Arabidopsis thaliana GRIP Protein GRIP

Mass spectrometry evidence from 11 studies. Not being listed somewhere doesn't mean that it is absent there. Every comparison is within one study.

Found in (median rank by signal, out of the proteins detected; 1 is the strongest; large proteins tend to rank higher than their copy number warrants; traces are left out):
- leaf epidermis; #1100 of 3700 (1 study)
- leaf epidermis (Arabidopsis thaliana with Fusarium graminearum); #1700 of 3600 (1 study)
- seedling; #2200 of 5000 (6 studies, 1400 to 3200)
- cell suspension culture; #2200 of 4800 (1 study)
- whole plant; #3600 of 8500 (2 studies, 3400 to 3700)

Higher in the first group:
- 24 h white light vs 0 h (etiolated), in whole seedlings of Arabidopsis thaliana Col-0 grown 3 days in the dark: 3.3× (n=3)
- 48 h white light vs 0 h (etiolated), in whole seedlings of Arabidopsis thaliana Col-0 grown 3 days in the dark: 5.3× (n=3)
- 72 h white light vs 0 h (etiolated), in whole seedlings of Arabidopsis thaliana Col-0 grown 3 days in the dark: 8.9× (n=3)
- 96 h white light vs 0 h (etiolated), in whole seedlings of Arabidopsis thaliana Col-0 grown 3 days in the dark: 8.4× (n=3)
- nitrogen starvation vs control with nitrogen, in Arabidopsis thaliana Col-0 plants: 2.4× (n=4)
- nitrogen starvation vs control with nitrogen, in atg5 knockout, in Arabidopsis thaliana plants: 2.7× (n=4)
- nitrogen starvation vs control with nitrogen, in atg8 nine-gene mutant, in Arabidopsis thaliana plants: 1.5× (n=4)

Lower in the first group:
- carbon starvation vs control with carbon, in atg7 knockout, in Arabidopsis thaliana plants: 2× (n=4)

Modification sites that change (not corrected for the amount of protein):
- K132 ubiquitination (K-ε-GG) (Q8S2T0): dexamethasone (10 µM, 6 h, VND7 induction) vs mock, in VND7-VP16-GR line, in 10-day-old Arabidopsis thaliana seedlings: 1.8× lower (n=4)